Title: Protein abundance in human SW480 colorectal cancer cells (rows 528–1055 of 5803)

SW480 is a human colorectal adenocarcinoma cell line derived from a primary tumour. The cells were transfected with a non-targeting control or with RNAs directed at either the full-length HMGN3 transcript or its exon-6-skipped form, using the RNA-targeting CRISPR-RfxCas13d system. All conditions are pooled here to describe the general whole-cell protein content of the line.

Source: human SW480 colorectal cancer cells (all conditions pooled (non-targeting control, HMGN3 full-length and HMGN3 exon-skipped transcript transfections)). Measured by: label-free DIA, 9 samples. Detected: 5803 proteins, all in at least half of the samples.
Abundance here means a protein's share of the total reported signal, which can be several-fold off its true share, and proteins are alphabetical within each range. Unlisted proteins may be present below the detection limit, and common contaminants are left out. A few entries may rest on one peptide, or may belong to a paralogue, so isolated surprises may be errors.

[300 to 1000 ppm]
symbol	protein
ACAA2	3-ketoacyl-CoA thiolase, mitochondrial
ACLY	ATP-citrate synthase
ACO2	Aconitate hydratase, mitochondrial
AP2B1	AP-2 complex subunit beta
AP2M1	AP-2 complex subunit mu
APCDD1	Protein APCDD1
ARF4	ADP-ribosylation factor 4
ARGLU1	Arginine and glutamate-rich protein 1
ATIC	Bifunctional purine biosynthesis protein ATIC
ATP5IF1	ATPase inhibitor, mitochondrial
ATP5PB	ATP synthase peripheral stalk subunit b, mitochondrial
CAPN1	Calpain-1 catalytic subunit
CAPZA1	F-actin-capping protein subunit alpha-1
CD9	CD9 antigen
CNPY2	Protein canopy homolog 2
COX7A2	Cytochrome c oxidase subunit 7A2, mitochondrial
DDX18	ATP-dependent RNA helicase DDX18
DDX39B	Spliceosome RNA helicase DDX39B
DLD	Dihydrolipoyl dehydrogenase, mitochondrial
EBNA1BP2	Probable rRNA-processing protein EBP2
ECH1	Delta(3,5)-Delta(2,4)-dienoyl-CoA isomerase, mitochondrial
EIF2S2	Eukaryotic translation initiation factor 2 subunit 2
EIF3A	Eukaryotic translation initiation factor 3 subunit A
EPHX1	Epoxide hydrolase 1
FDXR	NADPH:adrenodoxin oxidoreductase, mitochondrial
FH	Fumarate hydratase, mitochondrial
FXR1	RNA-binding protein FXR1
G6PD	Glucose-6-phosphate 1-dehydrogenase
GFM1	Elongation factor G, mitochondrial
GHITM	Growth hormone-inducible transmembrane protein
GRSF1	G-rich sequence factor 1
HAS1	Hyaluronan synthase 1
HCFC1	Host cell factor 1
HK1	Hexokinase-1
HMGB1	High mobility group protein B1
HNRNPUL2	Heterogeneous nuclear ribonucleoprotein U-like protein 2
HSD17B12	Very-long-chain 3-oxoacyl-CoA reductase
HSD17B4	Peroxisomal multifunctional enzyme type 2
HSPA4	Heat shock 70 kDa protein 4
IDH2	Isocitrate dehydrogenase [NADP], mitochondrial
IQGAP1	Ras GTPase-activating-like protein IQGAP1
IVD	Isovaleryl-CoA dehydrogenase, mitochondrial
LMAN2	Vesicular integral-membrane protein VIP36
MAL2	Protein MAL2
METTL7B	
MGST2	Microsomal glutathione S-transferase 2
MISP	Mitotic interactor and substrate of PLK1
MKI67	Proliferation marker protein Ki-67
MRPL38	Large ribosomal subunit protein mL38
MRPS36	
NACA	
NCEH1	Neutral cholesterol ester hydrolase 1
NES	Nestin
OCIAD1	OCIA domain-containing protein 1
PARK7	Parkinson disease protein 7
PCK2	Phosphoenolpyruvate carboxykinase [GTP], mitochondrial
PDHA1	Pyruvate dehydrogenase E1 component subunit alpha, somatic form, mitochondrial
PDLIM4	PDZ and LIM domain protein 4
PGAM5	Serine/threonine-protein phosphatase PGAM5, mitochondrial
POR	NADPH--cytochrome P450 reductase
PPL	Periplakin
PPP1CA	Serine/threonine-protein phosphatase PP1-alpha catalytic subunit
PREB	Guanine nucleotide-exchange factor SEC12
PSIP1	PC4 and SFRS1-interacting protein
RARS1	Arginine--tRNA ligase, cytoplasmic
RBM14	RNA-binding protein 14
RPL13A	Large ribosomal subunit protein uL13
RPL26	Large ribosomal subunit protein uL24
RPN2	Dolichyl-diphosphooligosaccharide--protein glycosyltransferase subunit 2
RPS10	Small ribosomal subunit protein eS10
RPS16	Small ribosomal subunit protein uS9
RRS1	Ribosome biogenesis regulatory protein homolog
RUVBL1	RuvB-like 1
SF3A3	Splicing factor 3A subunit 3
SLC16A1	Monocarboxylate transporter 1
SLC16A3	Monocarboxylate transporter 4
SLC25A1	Tricarboxylate transport protein, mitochondrial
SMARCA5	SWI/SNF-related matrix-associated actin-dependent regulator of chromatin subfamily A member 5
SNRNP200	U5 small nuclear ribonucleoprotein 200 kDa helicase
SPCS3	Signal peptidase complex subunit 3
SPINT2	Kunitz-type protease inhibitor 2
SRPRA	Signal recognition particle receptor subunit alpha
SRSF3	Serine/arginine-rich splicing factor 3
STMN1	Stathmin
STX7	Syntaxin-7
TLE3	Transducin-like enhancer protein 3
TMEM33	Transmembrane protein 33
TOR1AIP1	Torsin-1A-interacting protein 1
TPT1	Translationally-controlled tumor protein
TSFM	Elongation factor Ts, mitochondrial
UBE2I	SUMO-conjugating enzyme UBC9
UGDH	UDP-glucose 6-dehydrogenase
VAPB	Vesicle-associated membrane protein-associated protein B/C
WDR1	WD repeat-containing protein 1
WDR18	WD repeat-containing protein 18

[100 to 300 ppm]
symbol	description
ACAD9	Complex I assembly factor ACAD9, mitochondrial
ACIN1	Apoptotic chromatin condensation inducer in the nucleus
ACOT13	Acyl-coenzyme A thioesterase 13
ACP1	Low molecular weight phosphotyrosine protein phosphatase
ACSL1	Long-chain-fatty-acid--CoA ligase 1
ACSL3	Fatty acid CoA ligase Acsl3
ACSL4	Long-chain-fatty-acid--CoA ligase 4
AHSA1	Activator of 90 kDa heat shock protein ATPase homolog 1
AK4	Adenylate kinase 4, mitochondrial
ALDH9A1	4-trimethylaminobutyraldehyde dehydrogenase
ANO1	Anoctamin-1
AP2A1	AP-2 complex subunit alpha-1
AP2S1	AP-2 complex subunit sigma
ARG2	Arginase-2, mitochondrial
ARL8B	ADP-ribosylation factor-like protein 8B
ARPC2	Actin-related protein 2/3 complex subunit 2
ARPC5L	Actin-related protein 2/3 complex subunit 5-like protein
ASPH	Aspartyl/asparaginyl beta-hydroxylase
ATP5PF	ATP synthase peripheral stalk subunit F6, mitochondrial
ATP6V1A	V-type proton ATPase catalytic subunit A
ATP6V1B2	V-type proton ATPase subunit B, brain isoform
BAZ1B	Tyrosine-protein kinase BAZ1B
BCO2	Carotenoid-cleaving dioxygenase, mitochondrial
BTF3	Transcription factor BTF3
BYSL	Bystin
BZW1	eIF5-mimic protein 2
C11orf98	Uncharacterized protein C11orf98
C7orf50	
CACNA1E	Voltage-dependent R-type calcium channel subunit alpha-1E
CAND1	Cullin-associated NEDD8-dissociated protein 1
CAPRIN1	Caprin-1
CAPZA2	F-actin-capping protein subunit alpha-2
CAPZB	F-actin-capping protein subunit beta
CBX1	Chromobox protein homolog 1
CCAR1	Cell division cycle and apoptosis regulator protein 1
CCDC86	Coiled-coil domain-containing protein 86
CD44	CD44 antigen
CD99	CD99 antigen
CENPV	Centromere protein V
CHD4	Chromodomain-helicase-DNA-binding protein 4
CHTOP	Chromatin target of PRMT1 protein
CKAP4	Cytoskeleton-associated protein 4
CLK2	Dual specificity protein kinase CLK2
CLPP	ATP-dependent Clp protease proteolytic subunit, mitochondrial
CLTB	Clathrin light chain B
CNRIP1	CB1 cannabinoid receptor-interacting protein 1
COA3	Cytochrome c oxidase assembly factor 3 homolog, mitochondrial
COPB1	Coatomer subunit beta
COPB2	Coatomer subunit beta'
COTL1	Coactosin-like protein
COX20	Cytochrome c oxidase assembly protein COX20, mitochondrial
CPOX	Oxygen-dependent coproporphyrinogen-III oxidase, mitochondrial
CPSF7	Cleavage and polyadenylation specificity factor subunit 7
CRABP2	Cellular retinoic acid-binding protein 2
CST3	Cystatin-C
CTNND1	Catenin delta-1
CTTN	Src substrate cortactin
CUL4B	Cullin-4B
CYBRD1	Plasma membrane ascorbate-dependent reductase CYBRD1
CYP51A1	Lanosterol 14-alpha demethylase
DAP3	Small ribosomal subunit protein mS29
DCTN2	Dynactin subunit 2
DCXR	L-xylulose reductase
DDRGK1	DDRGK domain-containing protein 1
DDX27	Probable ATP-dependent RNA helicase DDX27
DDX3X	ATP-dependent RNA helicase DDX3X
DDX46	Probable ATP-dependent RNA helicase DDX46
DDX50	ATP-dependent RNA helicase DDX50
DDX52	Probable ATP-dependent RNA helicase DDX52
DDX6	Probable ATP-dependent RNA helicase DDX6
DKC1	H/ACA ribonucleoprotein complex subunit DKC1
DNAJA1	DnaJ homolog subfamily A member 1
DNAJA2	DnaJ homolog subfamily A member 2
DNAJA3	DnaJ homolog subfamily A member 3, mitochondrial
DNAJB1	DnaJ homolog subfamily B member 1
DNAJC19	Mitochondrial import inner membrane translocase subunit TIM14
DNAJC8	DnaJ homolog subfamily C member 8
DPM1	Dolichol-phosphate mannosyltransferase subunit 1
DPM3	Dolichol-phosphate mannosyltransferase subunit 3
DPP7	Dipeptidyl peptidase 2
DPY30	Protein dpy-30 homolog
DPYSL2	Dihydropyrimidinase-related protein 2
DSP	Desmoplakin
DYNC1H1	Cytoplasmic dynein 1 heavy chain 1
ECI1	Enoyl-CoA delta isomerase 1, mitochondrial
EGFR	Epidermal growth factor receptor
EIF3B	Eukaryotic translation initiation factor 3 subunit B
EIF3D	Eukaryotic translation initiation factor 3 subunit D
EIF3E	Eukaryotic translation initiation factor 3 subunit E
EIF3G	Eukaryotic translation initiation factor 3 subunit G
EIF3I	Eukaryotic translation initiation factor 3 subunit I
EIF4G2	Eukaryotic translation initiation factor 4 gamma 2
EIF4H	Eukaryotic translation initiation factor 4H
EIF5	Eukaryotic translation initiation factor 5
EIF5A	Eukaryotic translation initiation factor 5A-1
EMC1	ER membrane protein complex subunit 1
EMG1	Ribosomal RNA small subunit methyltransferase NEP1
EPB41L1	Band 4.1-like protein 1
ERG28	Ergosterol biosynthetic protein 28 homolog
ERH	Enhancer of rudimentary homolog
ERO1A	ERO1-like protein alpha
ESYT1	Extended synaptotagmin-1
ESYT2	Extended synaptotagmin-2
EXOSC4	Exosome complex component RRP41
FAF2	FAS-associated factor 2
FAM111B	Serine protease FAM111B
FAM136A	Protein FAM136A
FDPS	Farnesyl pyrophosphate synthase
FDX1	Adrenodoxin, mitochondrial
FKBP4	Peptidyl-prolyl cis-trans isomerase FKBP4
FKBP8	Peptidyl-prolyl cis-trans isomerase FKBP8
FUBP3	Far upstream element-binding protein 3
GAR1	H/ACA ribonucleoprotein complex subunit 1
GARS1	Glycine--tRNA ligase
GART	Trifunctional purine biosynthetic protein adenosine-3
GDI2	Rab GDP dissociation inhibitor beta
GLB1	Beta-galactosidase
GLO1	Lactoylglutathione lyase
GLS2	Glutaminase liver isoform, mitochondrial
GNAI3	Guanine nucleotide-binding protein G(i) subunit alpha-3
GNAS	
GNG12	Guanine nucleotide-binding protein G(I)/G(S)/G(O) subunit gamma-12
GNL3	Guanine nucleotide-binding protein-like 3
GNS	N-acetylglucosamine-6-sulfatase
GORASP2	Golgi reassembly-stacking protein 2
GPRC5A	Retinoic acid-induced protein 3
GRHPR	Glyoxylate reductase/hydroxypyruvate reductase
GSN	Gelsolin
GSS	Glutathione synthetase
GTPBP4	GTP-binding protein 4
H1-10	Histone H1.10
H2AX	Histone H2AX
H3-7	Histone H3-7
HDHD5	Haloacid dehalogenase-like hydrolase domain-containing 5
HEATR1	HEAT repeat-containing protein 1
HEXB	Beta-hexosaminidase subunit beta
HIBADH	3-hydroxyisobutyrate dehydrogenase, mitochondrial
HLA-A	HLA class I histocompatibility antigen, A alpha chain
HMGA2	High mobility group protein HMGI-C
HNRNPDL	Heterogeneous nuclear ribonucleoprotein D-like
HP1BP3	Heterochromatin protein 1-binding protein 3
HPCAL1	Hippocalcin-like protein 1
IARS1	Isoleucine--tRNA ligase, cytoplasmic
IDH3B	Isocitrate dehydrogenase [NAD] subunit beta, mitochondrial
IER5	Immediate early response gene 5 protein
IGF2BP1	Insulin-like growth factor 2 mRNA-binding protein 1
IGF2R	Cation-independent mannose-6-phosphate receptor
ITGA2	Integrin alpha-2
ITGA3	Integrin alpha-3
ITGB1	Integrin beta-1
ITGB6	Integrin beta-6
KARS1	Lysine--tRNA ligase
KPNA2	Importin subunit alpha-1
KTN1	Kinectin
LAMP2	Lysosome-associated membrane glycoprotein 2
LARP1	La-related protein 1
LBR	Delta(14)-sterol reductase LBR
LETM1	Mitochondrial proton/calcium exchanger protein
LGALS3BP	Galectin-3-binding protein
LMAN1	Protein ERGIC-53
LRCH1	Leucine-rich repeat and calponin homology domain-containing protein 1
LSM6	U6 snRNA-associated Sm-like protein LSm6
LSM7	U6 snRNA-associated Sm-like protein LSm7
LSM8	U6 snRNA-associated Sm-like protein LSm8
LUC7L2	Putative RNA-binding protein Luc7-like 2
MAOB	Amine oxidase [flavin-containing] B
MAP4	Microtubule-associated protein 4
MAPRE1	Microtubule-associated protein RP/EB family member 1
MARCKSL1	MARCKS-related protein
MAT2A	S-adenosylmethionine synthase isoform type-2
MAT2B	Methionine adenosyltransferase 2 subunit beta
MBOAT7	Membrane-bound acylglycerophosphatidylinositol O-acyltransferase MBOAT7
MCAM	Cell surface glycoprotein MUC18
MCCC1	Methylcrotonoyl-CoA carboxylase subunit alpha, mitochondrial
MCCC2	Methylcrotonoyl-CoA carboxylase beta chain, mitochondrial
MDH1	Malate dehydrogenase, cytoplasmic
MEPCE	7SK snRNA methylphosphate capping enzyme
MESD	LRP chaperone MESD
MRPL11	Large ribosomal subunit protein uL11m
MRPL15	Large ribosomal subunit protein uL15m
MRPL19	Large ribosomal subunit protein bL19m
MRPL37	Large ribosomal subunit protein mL37
MRPL43	Large ribosomal subunit protein mL43
MRPL45	Large ribosomal subunit protein mL45
MRPL54	Large ribosomal subunit protein mL54
MRPS15	Small ribosomal subunit protein uS15m
MRPS18A	Large ribosomal subunit protein mL66
MRPS22	Small ribosomal subunit protein mS22
MRPS24	Small ribosomal subunit protein uS3m
MRPS26	Small ribosomal subunit protein mS26
MRPS28	Small ribosomal subunit protein bS1m
MRPS31	Small ribosomal subunit protein mS31
MRPS34	Small ribosomal subunit protein mS34
MRPS5	Small ribosomal subunit protein uS5m
MRPS9	Small ribosomal subunit protein uS9m
MSH2	DNA mismatch repair protein Msh2
MT-ND4	NADH-ubiquinone oxidoreductase chain 4
MTA2	Metastasis-associated protein MTA2
MTDH	Protein LYRIC
MYG1	MYG1 exonuclease
MYOF	Myoferlin
NAP1L4	Nucleosome assembly protein 1-like 4
NAPG	Gamma-soluble NSF attachment protein
NAT10	RNA cytidine acetyltransferase
NCAM1	Neural cell adhesion molecule 1
NCAPH	Condensin complex subunit 2
NCBP1	Nuclear cap-binding protein subunit 1
NCLN	BOS complex subunit NCLN
NDRG1	Protein NDRG1
NDUFA2	NADH dehydrogenase [ubiquinone] 1 alpha subcomplex subunit 2
NDUFA8	NADH dehydrogenase [ubiquinone] 1 alpha subcomplex subunit 8
NDUFAF2	NADH dehydrogenase [ubiquinone] 1 alpha subcomplex assembly factor 2
NDUFB10	NADH dehydrogenase [ubiquinone] 1 beta subcomplex subunit 10
NDUFB4	NADH dehydrogenase [ubiquinone] 1 beta subcomplex subunit 4
NDUFB8	NADH dehydrogenase [ubiquinone] 1 beta subcomplex subunit 8, mitochondrial
NDUFS5	NADH dehydrogenase [ubiquinone] iron-sulfur protein 5
NDUFS7	NADH dehydrogenase [ubiquinone] iron-sulfur protein 7, mitochondrial
NDUFV1	NADH dehydrogenase [ubiquinone] flavoprotein 1, mitochondrial
NDUFV2	NADH dehydrogenase [ubiquinone] flavoprotein 2, mitochondrial
NDUFV3	NADH dehydrogenase [ubiquinone] flavoprotein 3, mitochondrial
NECTIN2	Nectin-2
NEDD8	Ubiquitin-like protein NEDD8
NFU1	NFU1 iron-sulfur cluster scaffold homolog, mitochondrial
NGFR	Tumor necrosis factor receptor superfamily member 16
NME1	Nucleoside diphosphate kinase A
NME2	Nucleoside diphosphate kinase B
NNT	NAD(P) transhydrogenase, mitochondrial
NOC2L	Nucleolar complex protein 2 homolog
NSF	Vesicle-fusing ATPase
NSFL1C	NSFL1 cofactor p47
NSUN2	RNA cytosine C(5)-methyltransferase NSUN2
NUCKS1	Nuclear ubiquitous casein and cyclin-dependent kinase substrate 1
NUDC	Nuclear migration protein nudC
NUDT21	Cleavage and polyadenylation specificity factor subunit 5
NUP107	Nuclear pore complex protein Nup107
NUP155	Nuclear pore complex protein Nup155
NUP210	Nuclear pore membrane glycoprotein 210
NUP35	Nucleoporin NUP35
NUP93	Nuclear pore complex protein Nup93
OCIAD2	OCIA domain-containing protein 2
OGDH	2-oxoglutarate dehydrogenase complex component E1
OLA1	Obg-like ATPase 1
PAFAH1B1	Platelet-activating factor acetylhydrolase IB subunit beta
PAFAH1B2	Platelet-activating factor acetylhydrolase IB subunit alpha2
PAFAH1B3	Platelet-activating factor acetylhydrolase IB subunit alpha1
PALS2	Protein PALS2
PAM16	Mitochondrial import inner membrane translocase subunit TIM16
PC	Pyruvate carboxylase, mitochondrial
PCMT1	Protein-L-isoaspartate(D-aspartate) O-methyltransferase
PDAP1	28 kDa heat- and acid-stable phosphoprotein
PDCD6IP	Programmed cell death 6-interacting protein
PDHX	Pyruvate dehydrogenase protein X component, mitochondrial
PDLIM7	PDZ and LIM domain protein 7
PEBP1	Phosphatidylethanolamine-binding protein 1
PELP1	Proline-, glutamic acid- and leucine-rich protein 1
PES1	Pescadillo homolog
PFDN2	Prefoldin subunit 2
PFN2	Profilin-2
PGAM1	Phosphoglycerate mutase 1
PGD	6-phosphogluconate dehydrogenase, decarboxylating
PGLS	6-phosphogluconolactonase
PGRMC2	Membrane-associated progesterone receptor component 2
PHF5A	PHD finger-like domain-containing protein 5A
PHGDH	D-3-phosphoglycerate dehydrogenase
PLBD2	Putative phospholipase B-like 2
PLXNB2	Plexin-B2
PMPCA	Mitochondrial-processing peptidase subunit alpha
PNN	Pinin
PNPT1	Polyribonucleotide nucleotidyltransferase 1, mitochondrial
PODXL	Podocalyxin
POLR2E	DNA-directed RNA polymerases I, II, and III subunit RPABC1
PPM1G	Protein phosphatase 1G
PQBP1	Polyglutamine-binding protein 1
PRDX5	Peroxiredoxin-5, mitochondrial
PRMT1	Protein arginine N-methyltransferase 1
PRPF3	U4/U6 small nuclear ribonucleoprotein Prp3
PSAT1	Phosphoserine aminotransferase
PSMA1	Proteasome subunit alpha type-1
PSMA4	Proteasome subunit alpha type-4
PSMA6	Proteasome subunit alpha type-6
PSMC3	26S proteasome regulatory subunit 6A
PSMC4	26S proteasome regulatory subunit 6B
PSMC5	26S proteasome regulatory subunit 8
PSMC6	26S proteasome regulatory subunit 10B
PSMD1	26S proteasome non-ATPase regulatory subunit 1
PSMD11	26S proteasome non-ATPase regulatory subunit 11
PSMD12	26S proteasome non-ATPase regulatory subunit 12
PSMD13	26S proteasome non-ATPase regulatory subunit 13
PSMD14	26S proteasome non-ATPase regulatory subunit 14
PSMD6	26S proteasome non-ATPase regulatory subunit 6
PSMD7	26S proteasome non-ATPase regulatory subunit 7
PSMD8	26S proteasome non-ATPase regulatory subunit 8
PSME1	Proteasome activator complex subunit 1
PTCD3	Small ribosomal subunit protein mS39
PTGES3	Prostaglandin E synthase 3
PTK7	Inactive tyrosine-protein kinase 7
PTPN1	Tyrosine-protein phosphatase non-receptor type 1
PUF60	Poly(U)-binding-splicing factor PUF60
PYCR2	Pyrroline-5-carboxylate reductase 2
QARS1	Glutamine--tRNA ligase
RAB11B	Ras-related protein Rab-11B
RAB1B	Ras-related protein Rab-1B
RAB21	Ras-related protein Rab-21
RAB5B	Ras-related protein Rab-5B
RAE1	mRNA export factor RAE1
RALA	Ras-related protein Ral-A
RALB	Ras-related protein Ral-B
RANBP1	Ran-specific GTPase-activating protein
RANGAP1	Ran GTPase-activating protein 1
RBM12	RNA-binding protein 12
RBM8A	RNA-binding protein 8A
RCC2	Protein RCC2
RDH13	Retinol dehydrogenase 13
REEP5	Receptor expression-enhancing protein 5
REXO2	Oligoribonuclease, mitochondrial
RHOA	Transforming protein RhoA
RHOB	Rho-related GTP-binding protein RhoB
RNASEH2A	Ribonuclease H2 subunit A
RPL18A	Large ribosomal subunit protein eL20
RPL21	Large ribosomal subunit protein eL21
RPL37	Large ribosomal subunit protein eL37
RPL9P9	
RPLP0	Large ribosomal subunit protein uL10
RPRD1B	Regulation of nuclear pre-mRNA domain-containing protein 1B
RPS17	Small ribosomal subunit protein eS17
RPS27	Small ribosomal subunit protein eS27
RRBP1	Ribosome-binding protein 1
RRP1	Ribosomal RNA processing protein 1 homolog A
RRP12	RRP12-like protein
RRP9	U3 small nucleolar RNA-interacting protein 2
RTCB	RNA-splicing ligase RtcB homolog
RTRAF	RNA transcription, translation and transport factor protein
S100A2	Protein S100-A2
SAE1	SUMO-activating enzyme subunit 1
SAFB	Scaffold attachment factor B1
SAFB2	Scaffold attachment factor B2
SAMHD1	Deoxynucleoside triphosphate triphosphohydrolase SAMHD1
SAMM50	Sorting and assembly machinery component 50 homolog
SCP2	Sterol carrier protein 2
SDHB	Succinate dehydrogenase [ubiquinone] iron-sulfur subunit, mitochondrial
SEC22B	Vesicle-trafficking protein SEC22b
SEMA4D	Semaphorin-4D
SEPTIN2	Septin-2
SEPTIN7	Septin-7
SF1	Splicing factor 1
SF3A1	Splicing factor 3A subunit 1
SF3A2	Splicing factor 3A subunit 2
SF3B4	Splicing factor 3B subunit 4
SFN	14-3-3 protein sigma
SKP1	S-phase kinase-associated protein 1
SLC25A13	Electrogenic aspartate/glutamate antiporter SLC25A13, mitochondrial
SLC25A4	ADP/ATP translocase 1
SLC25A6	ADP/ATP translocase 3
SLC2A3	Solute carrier family 2, facilitated glucose transporter member 3
SLC35B2	Adenosine 3'-phospho 5'-phosphosulfate transporter 1
SLC9A3R1	
SMARCA1	SWI/SNF-related matrix-associated actin-dependent regulator of chromatin subfamily A member 1
SMARCB1	SWI/SNF-related matrix-associated actin-dependent regulator of chromatin subfamily B member 1
SMC1A	Structural maintenance of chromosomes protein 1A
SMC3	Structural maintenance of chromosomes protein 3
SNRPA	U1 small nuclear ribonucleoprotein A
SNRPD3	Small nuclear ribonucleoprotein Sm D3
SNX12	Sorting nexin-12
SORBS1	Sorbin and SH3 domain-containing protein 1
SORD	Sorbitol dehydrogenase
SPCS2	Signal peptidase complex subunit 2
SRI	Sorcin
SRPRB	Signal recognition particle receptor subunit beta
SRRM1	Serine/arginine repetitive matrix protein 1
SRSF4	Serine/arginine-rich splicing factor 4
SRSF9	Serine/arginine-rich splicing factor 9
STT3A	Dolichyl-diphosphooligosaccharide--protein glycosyltransferase subunit STT3A
STX3	Syntaxin-3
SUB1	Activated RNA polymerase II transcriptional coactivator p15
SUCLG2	Succinate--CoA ligase [GDP-forming] subunit beta, mitochondrial
SUMF2	Inactive C-alpha-formylglycine-generating enzyme 2
SUPT16H	FACT complex subunit SPT16
SURF4	Surfeit locus protein 4
SYMPK	Symplekin
TACSTD2	Tumor-associated calcium signal transducer 2
TANC2	Protein TANC2
TAPBP	Tapasin
TARDBP	TAR DNA-binding protein 43
TBCB	Tubulin-folding cofactor B
TBRG4	FAST kinase domain-containing protein 4
TCEA1	Transcription elongation factor A protein 1
TCERG1	Transcription elongation regulator 1
TIMM44	Mitochondrial import inner membrane translocase subunit TIM44
TIMM50	Mitochondrial import inner membrane translocase subunit TIM50
TIMM9	Mitochondrial import inner membrane translocase subunit Tim9
TJP1	Tight junction protein 1
TM9SF3	Transmembrane 9 superfamily member 3
TM9SF4	Transmembrane 9 superfamily member 4
TMED10	Transmembrane emp24 domain-containing protein 10
TMED2	Transmembrane emp24 domain-containing protein 2
TMEM230	Transmembrane protein 230
TMSB4X	Thymosin beta-4
TNPO1	Transportin-1
TOMM22	Mitochondrial import receptor subunit TOM22 homolog
TOMM34	Mitochondrial import receptor subunit TOM34
TOMM40	Mitochondrial import receptor subunit TOM40 homolog
TOMM5	Mitochondrial import receptor subunit TOM5 homolog
TPD52L2	Tumor protein D54
TPM3	Tropomyosin alpha-3 chain
TPP1	Tripeptidyl-peptidase 1
TPR	Nucleoprotein TPR
TRA2B	Transformer-2 protein homolog beta
TSPAN3	Tetraspanin-3
TSPO	
TWF1	Twinfilin-1
TXNDC17	Thioredoxin domain-containing protein 17
U2AF2	Splicing factor U2AF 65 kDa subunit
U2SURP	U2 snRNP-associated SURP motif-containing protein
UBE2M	NEDD8-conjugating enzyme Ubc12
UBE2V1	Ubiquitin-conjugating enzyme E2 variant 1
UBQLN1	Ubiquilin-1
UBTF	Nucleolar transcription factor 1
UBXN4	UBX domain-containing protein 4
UGGT1	UDP-glucose:glycoprotein glucosyltransferase 1
UPF1	Regulator of nonsense transcripts 1
UQCRC2	Cytochrome b-c1 complex subunit 2, mitochondrial
USP5	Ubiquitin carboxyl-terminal hydrolase 5
VASP	Vasodilator-stimulated phosphoprotein
VDAC3	Non-selective voltage-gated ion channel VDAC3
VMA21	Vacuolar ATPase assembly integral membrane protein VMA21
VPS35	Vacuolar protein sorting-associated protein 35
VSNL1	Visinin-like protein 1
WFS1	Wolframin
YBX3	Y-box-binding protein 3
YWHAH	14-3-3 protein eta
ZFR	Zinc finger RNA-binding protein
ZNF12	Zinc finger protein 12
ZNF326	DBIRD complex subunit ZNF326